# Rps25 – Uncharacterized protein, Cavia porcellus

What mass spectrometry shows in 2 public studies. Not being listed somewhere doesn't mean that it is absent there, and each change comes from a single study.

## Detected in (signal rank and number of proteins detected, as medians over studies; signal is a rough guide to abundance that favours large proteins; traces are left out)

* choroid: rank 1400 of 6700 (1 study)
* sclera: rank 1800 of 6100 (1 study)
* retina: rank 2400 of 6600 (1 study)

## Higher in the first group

* left ventricle free wall of guinea pig hearts; aortic constriction plus isoproterenol heart failure vs sham control: 1.4× (n=4)